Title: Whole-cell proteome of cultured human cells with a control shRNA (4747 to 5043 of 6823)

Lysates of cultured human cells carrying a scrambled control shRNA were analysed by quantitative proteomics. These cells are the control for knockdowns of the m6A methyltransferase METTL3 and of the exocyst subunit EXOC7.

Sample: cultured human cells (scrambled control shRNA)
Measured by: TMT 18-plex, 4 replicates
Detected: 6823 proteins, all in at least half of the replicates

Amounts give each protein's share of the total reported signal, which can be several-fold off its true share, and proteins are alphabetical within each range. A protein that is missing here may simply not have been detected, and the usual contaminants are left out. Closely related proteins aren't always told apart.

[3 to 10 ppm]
ABHD13
ABHD17B
ABL1
ADGRF5
AGAP1
AGTPBP1
AHR
AKAP11
ALAS1
ALKBH1
ALS2
ANAPC4
ANGEL2
AP4B1
AP5Z1
ARHGAP10
ARHGAP22
ARHGAP27
ARHGEF11
ARHGEF40
ARMCX1
ASB1
ATAT1
ATF7IP
ATG12
ATP5MJ
ATP6AP2
AURKA
B3GALNT2
BAD
BCKDK
BLOC1S3
BNIP3
BRAP
BSDC1
BUD23
C18orf32
C2CD5
CAMK4
CARD19
CCNB2
CCPG1
CDC42EP3
CDCA5
CDYL
CEP44
CETN3
CFAP298
CHCHD1
CHCHD6
CHD2
CHD7
CHEK1
CHMP4A
CHRAC1
CLMN
CNOT7
CNOT9
COA6
COMMD1
COMMD7
COPRS
COQ5
CROT
CSF1
CTU2
CYHR1
CYP27A1
CYSTM1
DAAM1
DCAF6
DCP2
DDA1
DDX27
DHFR
DHX36
DHX57
DIP2A
DMXL2
DNAJC25
DOK1
DPH7
DPP7
DTNA
ELMOD2
EMC4
EP400
EPHA4
EVI2B
EZH2
FADS3
FARS2
FBXL18
FBXO11
FBXW9
FEM1B
FKBP14
FLAD1
FLCN
FNIP1
FOXRED1
GABPB1
GALT
GAN
GAS6
GCFC2
GEMIN7
GGA2
GGPS1
GLE1
GORAB
GPAT4
GRK2
GTSE1
HAUS1
HDHD2
HOMER1
HSCB
IFT70A
IGFBP1
IGSF8
INPP5F
INTS11
IRAK1
JMJD1C
KCT2
KHK
KIF20A
KNSTRN
L3HYPDH
LAMA3
LGALSL
LRRC8E
LXN
MADD
MAGED1
MAN2B2
MARCHF5
MARK3
MED16
METTL2B
MIEF1
MKRN2
MOCOS
MORC3
MOV10
MTHFSD
MTIF3
MTMR3
NAT10
NCAPH2
NDC1
NDEL1
NDUFA9
NECTIN3
NKTR
NLRP1
NMNAT1
NMRAL1
NOC2L
NOM1
NOP16
NOP56
NUBP1
OSGEPL1
OSTC
P4HTM
PCF11
PDSS2
PEX6
PI4KA
PIK3C3
PIK3R2
PIP5K1A
PJA2
PLA2G4A
PLCD1
PLPP2
PLPP3
PLXND1
POLR2D
POMP
POMT1
PPP1R16A
PPP1R21
PPP2R5B
PTPRA
PTPRG
PYROXD2
QRSL1
RAB3IP
RAD18
RBKS
RBM15B
RBMS3
RCOR3
RETREG2
RIPK2
RMI2
RNF34
RNF7
RNLS
ROBO1
RSBN1
RSBN1L
RTN4IP1
SAC3D1
SDHAF2
SELENBP1
SELENOF
SELENOO
SETD1A
SEZ6L2
SH2D4A
SH3PXD2B
SH3RF1
SIPA1
SIRT3
SLC12A9
SLC25A29
SLC67A1
SLC9A6
SMC6
SMG6
SMPD4
SMYD2
SPG21
SPTLC3
SSH1
STX6
SUOX
SYNJ1
SYNPO
SYTL4
TAF6
TAGLN
TARBP2
TCAF1
TCEAL1
TCHH
TECPR2
TERF2
TFIP11
THADA
TMCO6
TMEM102
TMEM165
TMEM179B
TMEM186
TMEM237
TNIP1
TSPAN13
TTC39C
TTF2
TTI2
UBAP1
UBE2G1
UBE2J1
UBR2
UGCG
UGT8
ULBP2
UNK
USE1
USP40
UXS1
UXT
VMA12
VPS39
VPS72
VPS8
WASF3
WDR36
WDR74
ZC3H7A
ZC3H7B
ZCCHC3
ZDHHC5
ZFAND3
ZFYVE16
ZNF451

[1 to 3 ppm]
C15orf39
CD47
COQ6
CYB5R2
DHX32
DHX35
KHNYN
MAZ
MMADHC
NDUFA7
PPP1R14B
RSRC2
SLC5A3
TMEM132A
TPCN1
TUT1